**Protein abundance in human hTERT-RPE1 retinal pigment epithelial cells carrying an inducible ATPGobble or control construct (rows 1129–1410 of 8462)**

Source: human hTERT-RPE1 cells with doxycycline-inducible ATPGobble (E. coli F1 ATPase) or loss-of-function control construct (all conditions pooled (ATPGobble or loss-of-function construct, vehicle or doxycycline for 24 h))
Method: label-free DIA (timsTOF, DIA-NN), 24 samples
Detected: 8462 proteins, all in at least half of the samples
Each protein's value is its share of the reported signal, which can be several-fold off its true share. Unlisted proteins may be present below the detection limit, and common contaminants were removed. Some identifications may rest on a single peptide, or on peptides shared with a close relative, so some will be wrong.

RBM39 – RNA-binding protein 39	140 ppm
TES – Testin	140 ppm
F3 – Tissue factor	140 ppm
CELF1 – CUGBP Elav-like family member 1	140 ppm
LPP – Lipoma-preferred partner	140 ppm
HLA-C – HLA class I histocompatibility antigen, C alpha chain	140 ppm
RAB21 – Ras-related protein Rab-21	140 ppm
P4HA1 – Prolyl 4-hydroxylase subunit alpha-1	140 ppm
ARHGEF1 – Rho guanine nucleotide exchange factor 1	140 ppm
SH3RF1 – E3 ubiquitin-protein ligase SH3RF1	140 ppm
AP1M1 – AP-1 complex subunit mu-1	140 ppm
NOLC1 – Nucleolar and coiled-body phosphoprotein 1	140 ppm
NOP2 – 28S rRNA (cytosine(4447)-C(5))-methyltransferase	140 ppm
PPP3CB – Serine/threonine-protein phosphatase 2B catalytic subunit beta isoform	140 ppm
SFRP1 – Secreted frizzled-related protein 1	140 ppm
FIS1 – Mitochondrial fission 1 protein	140 ppm
DIAPH1 – Protein diaphanous homolog 1	140 ppm
SQSTM1 – Sequestosome-1	140 ppm
MAGOH – Protein mago nashi homolog	140 ppm
DNAJC9 – DnaJ homolog subfamily C member 9	140 ppm
IDE – Insulin-degrading enzyme	140 ppm
SUMO1 – Small ubiquitin-related modifier 1	140 ppm
FAM114A2 – Protein FAM114A2	140 ppm
GNPNAT1 – Glucosamine 6-phosphate N-acetyltransferase	140 ppm
DNM2 – Dynamin-2	140 ppm
ATOX1 – Copper transport protein ATOX1	140 ppm
ACO1 – Cytoplasmic aconitate hydratase	140 ppm
EIF2AK2 – Interferon-induced, double-stranded RNA-activated protein kinase	140 ppm
TRIM25 – E3 ubiquitin/ISG15 ligase TRIM25	140 ppm
UBQLN4 – Ubiquilin-4	140 ppm
IMMT – MICOS complex subunit MIC60	140 ppm
HEXB – Beta-hexosaminidase subunit beta	140 ppm
PRKAR2A – cAMP-dependent protein kinase type II-alpha regulatory subunit	140 ppm
SSBP1 – Single-stranded DNA-binding protein, mitochondrial	140 ppm
NUP155 – Nuclear pore complex protein Nup155	140 ppm
MCUR1 – Mitochondrial calcium uniporter regulator 1	140 ppm, found in 22 of 24
RER1 – Protein RER1	140 ppm
PITPNB – Phosphatidylinositol transfer protein beta isoform	140 ppm
GCLM – Glutamate--cysteine ligase regulatory subunit	140 ppm
KPNA4 – Importin subunit alpha-3	140 ppm
RDX – Radixin	140 ppm
FAH – Fumarylacetoacetase	140 ppm
UBE2K – Ubiquitin-conjugating enzyme E2 K	140 ppm
MBNL1 – Muscleblind-like protein 1	140 ppm
NRBP1 – Nuclear receptor-binding protein	140 ppm
SMC4 – Structural maintenance of chromosomes protein 4	140 ppm
SRSF10 – Serine/arginine-rich splicing factor 10	140 ppm
RNASEH2C – Ribonuclease H2 subunit C	140 ppm
EIF5B – Eukaryotic translation initiation factor 5B	140 ppm
GNAS – Guanine nucleotide-binding protein G(s) subunit alpha isoforms XLas	140 ppm
YKT6 – Synaptobrevin homolog YKT6	140 ppm
DCTN4 – Dynactin subunit 4	140 ppm
LSM2 – U6 snRNA-associated Sm-like protein LSm2	140 ppm
SNRPC – U1 small nuclear ribonucleoprotein C	140 ppm
ABCF1 – ATP-binding cassette sub-family F member 1	130 ppm
SEC24D – Protein transport protein Sec24D	130 ppm
KPNA1 – Importin subunit alpha-5	130 ppm
PPP4R1 – Serine/threonine-protein phosphatase 4 regulatory subunit 1	130 ppm
SNTB2 – Beta-2-syntrophin	130 ppm
PRXL2A – Peroxiredoxin-like 2A	130 ppm
HADH – Hydroxyacyl-coenzyme A dehydrogenase, mitochondrial	130 ppm
DR1 – Protein Dr1	130 ppm
LXN – Latexin	130 ppm
UEVLD – Ubiquitin-conjugating enzyme E2 variant 3	130 ppm
PREP – Prolyl endopeptidase	130 ppm
RBM4 – RNA-binding protein 4	130 ppm
MEAK7 – MTOR-associated protein MEAK7	130 ppm
CYRIB – CYFIP-related Rac1 interactor B	130 ppm
GGCT – Gamma-glutamylcyclotransferase	130 ppm
NOC3L – Nucleolar complex protein 3 homolog	130 ppm
NEK7 – Serine/threonine-protein kinase Nek7	130 ppm
PRPF8 – Pre-mRNA-processing-splicing factor 8	130 ppm
SUMF2 – Inactive C-alpha-formylglycine-generating enzyme 2	130 ppm
SEC23IP – SEC23-interacting protein	130 ppm
PGM2 – Phosphopentomutase	130 ppm
UBR5 – E3 ubiquitin-protein ligase UBR5	130 ppm
SERPINB8 – Serpin B8	130 ppm
DCK – Deoxycytidine kinase	130 ppm
MOB1A – MOB kinase activator 1A	130 ppm
DSG2 – Desmoglein-2	130 ppm
HDAC3 – Histone deacetylase 3	130 ppm
SNRNP200 – U5 small nuclear ribonucleoprotein 200 kDa helicase	130 ppm
LAMTOR2 – Ragulator complex protein LAMTOR2	130 ppm
LSM1 – U6 snRNA-associated Sm-like protein LSm1	130 ppm
PPP4C – Serine/threonine-protein phosphatase 4 catalytic subunit	130 ppm
EIF4G3 – Eukaryotic translation initiation factor 4 gamma 3	130 ppm
EEF1E1 – Eukaryotic translation elongation factor 1 epsilon-1	130 ppm
ANXA3 – Annexin A3	130 ppm
BCAP31 – B-cell receptor-associated protein 31	130 ppm
RPE – Ribulose-phosphate 3-epimerase	130 ppm
RAP1GDS1 – Rap1 GTPase-GDP dissociation stimulator 1	130 ppm
ENOPH1 – Enolase-phosphatase E1	130 ppm
NBN – Nibrin	130 ppm
DNAJB11 – DnaJ homolog subfamily B member 11	130 ppm
RBM12 – RNA-binding protein 12	130 ppm
PTGR1 – Prostaglandin reductase 1	130 ppm
PFDN5 – Prefoldin subunit 5	130 ppm
UBA2 – SUMO-activating enzyme subunit 2	130 ppm
NCKAP1 – Nck-associated protein 1	130 ppm
SFXN1 – Sideroflexin-1	130 ppm
LRP1 – Prolow-density lipoprotein receptor-related protein 1	130 ppm
PVR – Poliovirus receptor	130 ppm
MYG1 – MYG1 exonuclease	130 ppm
ECE1 – Endothelin-converting enzyme 1	130 ppm
ATP5F1E/ATP5F1EP2 – ATP synthase F(1) complex subunit epsilon, mitochondrial	130 ppm
LYPLA2 – Acyl-protein thioesterase 2	130 ppm
TLN2 – Talin-2	130 ppm
SLC25A6 – ADP/ATP translocase 3	130 ppm
MICU1 – Calcium uptake protein 1, mitochondrial	130 ppm
LRRFIP1 – Leucine-rich repeat flightless-interacting protein 1	130 ppm
SNX1 – Sorting nexin-1	130 ppm
COPS2 – COP9 signalosome complex subunit 2	130 ppm
SMC2 – Structural maintenance of chromosomes protein 2	130 ppm
KIFBP – KIF-binding protein	120 ppm
PRAF2 – PRA1 family protein 2	120 ppm
DNAJC8 – DnaJ homolog subfamily C member 8	120 ppm
SSR3 – Translocon-associated protein subunit gamma	120 ppm
SRSF11 – Serine/arginine-rich splicing factor 11	120 ppm
TMED7 – Transmembrane emp24 domain-containing protein 7	120 ppm
NDUFB10 – NADH dehydrogenase [ubiquinone] 1 beta subcomplex subunit 10	120 ppm
LYPLA1 – Acyl-protein thioesterase 1	120 ppm
UQCRC2 – Cytochrome b-c1 complex subunit 2, mitochondrial	120 ppm
PKLR – Pyruvate kinase PKLR	120 ppm
EDC4 – Enhancer of mRNA-decapping protein 4	120 ppm
SP100 – Nuclear autoantigen Sp-100	120 ppm
COPS8 – COP9 signalosome complex subunit 8	120 ppm
RAI14 – Ankycorbin	120 ppm
COX4I1 – Cytochrome c oxidase subunit 4 isoform 1, mitochondrial	120 ppm
AK1 – Adenylate kinase isoenzyme 1	120 ppm
UBASH3B – Ubiquitin-associated and SH3 domain-containing protein B	120 ppm
SMC3 – Structural maintenance of chromosomes protein 3	120 ppm
HEXIM1 – Protein HEXIM1	120 ppm
FGF2 – Fibroblast growth factor 2	120 ppm
NPLOC4 – Nuclear protein localization protein 4 homolog	120 ppm
PSMD5 – 26S proteasome non-ATPase regulatory subunit 5	120 ppm
DLD – Dihydrolipoyl dehydrogenase, mitochondrial	120 ppm
AP3B1 – AP-3 complex subunit beta-1	120 ppm
TADA1 – Transcriptional adapter 1	120 ppm, found in 23 of 24
PAIP1 – Polyadenylate-binding protein-interacting protein 1	120 ppm
NUDT21 – Cleavage and polyadenylation specificity factor subunit 5	120 ppm
FAM98A – Protein FAM98A	120 ppm
PBK – Lymphokine-activated killer T-cell-originated protein kinase	120 ppm
NEDD8 – Ubiquitin-like protein NEDD8	120 ppm
RANBP3 – Ran-binding protein 3	120 ppm
YTHDF2 – YTH domain-containing family protein 2	120 ppm
TFG – Protein TFG	120 ppm
HADHB – Trifunctional enzyme subunit beta, mitochondrial	120 ppm
SPARC – SPARC	120 ppm
TCEA1 – Transcription elongation factor A protein 1	120 ppm
ZPR1 – Zinc finger protein ZPR1	120 ppm
ARHGAP18 – Rho GTPase-activating protein 18	120 ppm
AKAP17A – A-kinase anchor protein 17A	120 ppm
SEPTIN8 – Septin-8	120 ppm
IGF2R – Cation-independent mannose-6-phosphate receptor	120 ppm
CLINT1 – Clathrin interactor 1	120 ppm
RRM2 – Ribonucleoside-diphosphate reductase subunit M2	120 ppm
PPIF – Peptidyl-prolyl cis-trans isomerase F, mitochondrial	120 ppm
GNL3 – Guanine nucleotide-binding protein-like 3	120 ppm
SEC61A1 – Protein transport protein Sec61 subunit alpha isoform 1	120 ppm
LSM14A – Protein LSM14 homolog A	120 ppm
PSPC1 – Paraspeckle component 1	120 ppm
NCAPG – Condensin complex subunit 3	120 ppm
ZC3H4 – Zinc finger CCCH domain-containing protein 4	120 ppm
TMA7 – Translation machinery-associated protein 7	120 ppm
ARHGEF2 – Rho guanine nucleotide exchange factor 2	120 ppm
SYAP1 – Synapse-associated protein 1	120 ppm
SMU1 – WD40 repeat-containing protein SMU1	120 ppm
ZNF207 – BUB3-interacting and GLEBS motif-containing protein ZNF207	120 ppm
C12orf57 – Protein C10	120 ppm
GULP1 – PTB domain-containing engulfment adapter protein 1	120 ppm
LDHAL6B – L-lactate dehydrogenase A-like 6B	120 ppm, found in 16 of 24
ACIN1 – Apoptotic chromatin condensation inducer in the nucleus	120 ppm
ADD1 – Alpha-adducin	120 ppm
RAB3D – Ras-related protein Rab-3D	120 ppm
AP2A2 – AP-2 complex subunit alpha-2	120 ppm
ACBD3 – Golgi resident protein GCP60	120 ppm
DIABLO – Diablo IAP-binding mitochondrial protein	120 ppm
FAM3C – Protein FAM3C	120 ppm
CKAP5 – Cytoskeleton-associated protein 5	120 ppm
ACO2 – Aconitate hydratase, mitochondrial	120 ppm
WASHC3 – WASH complex subunit 3	120 ppm
SRRM1 – Serine/arginine repetitive matrix protein 1	120 ppm
AP3M1 – AP-3 complex subunit mu-1	120 ppm
PPP5C – Serine/threonine-protein phosphatase 5	120 ppm
MYO6 – Unconventional myosin-VI	120 ppm
TIAL1 – Nucleolysin TIAR	120 ppm
NAPG – Gamma-soluble NSF attachment protein	120 ppm
APOL2 – Apolipoprotein L2	120 ppm
PPME1 – Protein phosphatase methylesterase 1	120 ppm
NUFIP2 – FMR1-interacting protein NUFIP2	120 ppm
SPCS2 – Signal peptidase complex subunit 2	120 ppm
RFC3 – Replication factor C subunit 3	120 ppm
WASF2 – Actin-binding protein WASF2	120 ppm
CDC5L – Cell division cycle 5-like protein	120 ppm
GMPPB – Mannose-1-phosphate guanylyltransferase catalytic subunit beta	120 ppm
EMG1 – Ribosomal RNA small subunit methyltransferase NEP1	120 ppm
POLDIP2 – Polymerase delta-interacting protein 2	120 ppm
NCAPD2 – Condensin complex subunit 1	120 ppm
BICD2 – Protein bicaudal D homolog 2	120 ppm
SLIRP – SRA stem-loop-interacting RNA-binding protein, mitochondrial	120 ppm
CSNK2B – Casein kinase II subunit beta	120 ppm
PPP1R7 – Protein phosphatase 1 regulatory subunit 7	120 ppm
ABCF2 – ATP-binding cassette sub-family F member 2	120 ppm
RBM25 – RNA-binding protein 25	120 ppm
MAP1LC3B – Microtubule-associated protein 1 light chain 3 beta	120 ppm
CDKN2A – Cyclin-dependent kinase inhibitor 2A	120 ppm
GFUS – GDP-L-fucose synthase	120 ppm
LBR – Delta(14)-sterol reductase LBR	120 ppm
USP10 – Ubiquitin carboxyl-terminal hydrolase 10	120 ppm
PFKM – ATP-dependent 6-phosphofructokinase, muscle type	120 ppm
PDHB – Pyruvate dehydrogenase E1 component subunit beta, mitochondrial	120 ppm
TJP1 – Tight junction protein 1	120 ppm
DSP – Desmoplakin	110 ppm
GSKIP – GSK3B-interacting protein	110 ppm
SEPTIN10 – Septin-10	110 ppm
UCHL5 – Ubiquitin carboxyl-terminal hydrolase isozyme L5	110 ppm
UBE2H – Ubiquitin-conjugating enzyme E2 H	110 ppm
CD151 – CD151 antigen	110 ppm
CIAO1 – Probable cytosolic iron-sulfur protein assembly protein CIAO1	110 ppm
TP53BP1 – TP53-binding protein 1	110 ppm
PRPS2 – Ribose-phosphate pyrophosphokinase 2	110 ppm
UACA – Uveal autoantigen with coiled-coil domains and ankyrin repeats	110 ppm
HK2 – Hexokinase-2	110 ppm
TRIP6 – Thyroid receptor-interacting protein 6	110 ppm
WDR77 – Methylosome protein WDR77	110 ppm
TOMM22 – Mitochondrial import receptor subunit TOM22 homolog	110 ppm
GTF2I – General transcription factor II-I	110 ppm
GCC2 – GRIP and coiled-coil domain-containing protein 2	110 ppm
EMD – Emerin	110 ppm
DYNC1LI1 – Cytoplasmic dynein 1 light intermediate chain 1	110 ppm
AP1B1 – AP-1 complex subunit beta-1	110 ppm
ARL6IP5 – PRA1 family protein 3	110 ppm
SNX12 – Sorting nexin-12	110 ppm
PBDC1 – Protein PBDC1	110 ppm
TGFB1I1 – Transforming growth factor beta-1-induced transcript 1 protein	110 ppm
BLMH – Bleomycin hydrolase	110 ppm
STT3A – Dolichyl-diphosphooligosaccharide--protein glycosyltransferase subunit STT3A	110 ppm
RAB18 – Ras-related protein Rab-18	110 ppm
BTF3L4 – Transcription factor BTF3 homolog 4	110 ppm
TWF2 – Twinfilin-2	110 ppm
WBP11 – WW domain-binding protein 11	110 ppm
STOML2 – Stomatin-like protein 2, mitochondrial	110 ppm
ACSL3 – Fatty acid CoA ligase Acsl3	110 ppm
SERPINB1 – Leukocyte elastase inhibitor	110 ppm
CHCHD3 – MICOS complex subunit MIC19	110 ppm
SUMO2 – Small ubiquitin-related modifier 2	110 ppm
PAPSS1 – Bifunctional 3'-phosphoadenosine 5'-phosphosulfate synthase 1	110 ppm
CHORDC1 – Cysteine and histidine-rich domain-containing protein 1	110 ppm
UBXN1 – UBX domain-containing protein 1	110 ppm
ATP6V1H – V-type proton ATPase subunit H	110 ppm
NDUFA13 – NADH dehydrogenase [ubiquinone] 1 alpha subcomplex subunit 13	110 ppm
CCAR1 – Cell division cycle and apoptosis regulator protein 1	110 ppm
GALNT2 – Polypeptide N-acetylgalactosaminyltransferase 2	110 ppm
SCFD1 – Sec1 family domain-containing protein 1	110 ppm
FBLN1 – Fibulin-1	110 ppm
CASP3 – Caspase-3	110 ppm
NUP62 – Nuclear pore glycoprotein p62	110 ppm
UBA6 – Ubiquitin-like modifier-activating enzyme 6	110 ppm
STK39 – STE20/SPS1-related proline-alanine-rich protein kinase	110 ppm
CEP170 – Centrosomal protein of 170 kDa	110 ppm
CTBP1 – C-terminal-binding protein 1	110 ppm
SEC61B – Protein transport protein Sec61 subunit beta	110 ppm
ZC3HAV1 – Zinc finger CCCH-type antiviral protein 1	110 ppm
ECPAS – Proteasome adapter and scaffold protein ECM29	110 ppm
PLOD3 – Multifunctional procollagen lysine hydroxylase and glycosyltransferase LH3	110 ppm
DDAH2 – Putative hydrolase DDAH2	110 ppm
CD2AP – CD2-associated protein	110 ppm
NDUFV2 – NADH dehydrogenase [ubiquinone] flavoprotein 2, mitochondrial	110 ppm
RIC8A – Chaperone Ric-8A	110 ppm
SYNE1 – Nesprin-1	110 ppm
CHTOP – Chromatin target of PRMT1 protein	110 ppm
COPS6 – COP9 signalosome complex subunit 6	110 ppm
FBLIM1 – Filamin-binding LIM protein 1	110 ppm
HMGA2 – High mobility group protein HMGI-C	110 ppm
DNAJB4 – DnaJ homolog subfamily B member 4	110 ppm
CPSF6 – Cleavage and polyadenylation specificity factor subunit 6	110 ppm
EHD4 – EH domain-containing protein 4	110 ppm
RBM26 – RNA-binding protein 26	110 ppm
PSAT1 – Phosphoserine aminotransferase	110 ppm
DOCK10 – Dedicator of cytokinesis protein 10	110 ppm
HDGFL2 – Hepatoma-derived growth factor-related protein 2	110 ppm
EIF1 – Eukaryotic translation initiation factor 1	110 ppm